Title: Val-Pro-Pro

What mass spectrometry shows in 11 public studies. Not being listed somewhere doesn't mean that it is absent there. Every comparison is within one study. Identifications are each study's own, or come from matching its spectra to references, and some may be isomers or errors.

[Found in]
* vaginal fluid (Homo sapiens) — 1 study
* IMR-90 cells (Homo sapiens) — 1 study
* silage (Medicago sativa) — 1 study
* jejunum (Mus musculus) — 1 study
* cultured cells (Porphyromonas gingivalis) — 1 study
* cultured cells (Pseudomonas aeruginosa) — 1 study
* cultured cells (Streptomyces cattleya) — 1 study
* venom (Vipera) — 1 study
* sewage sludge (microbial community) — 1 study

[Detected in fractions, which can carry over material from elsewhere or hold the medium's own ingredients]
* cultured cells, culture medium (Staphylococcus aureus) — 2 studies